Tb927.3.1240, Serine/threonine-protein phosphatase 2A, putative, Trypanosoma brucei

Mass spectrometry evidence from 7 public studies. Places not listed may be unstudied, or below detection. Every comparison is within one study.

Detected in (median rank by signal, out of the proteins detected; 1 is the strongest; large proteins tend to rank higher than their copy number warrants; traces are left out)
bloodstream form	no. 960 of 3900 (1 study)
cultured cells	no. 1500 of 3700 (4 studies, 1100 to 2200)

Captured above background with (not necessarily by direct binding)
eYFP-MVP1 pull-down vs untagged parental control, Brij-36 low salt, in anti-GFP pull-downs from procyclic-form Trypanosoma brucei brucei cells: 2.2-fold (n=3)
ALPH1-TurboID (endogenous) vs parental cells without TurboID, in streptavidin pull-downs from procyclic Trypanosoma brucei cells: quantified only in ALPH1 endogenous (n=2)
CMGC kinase-TurboID vs parental cells without TurboID, in streptavidin pull-downs from procyclic Trypanosoma brucei cells: quantified only in CMGC kinase bait (n=3)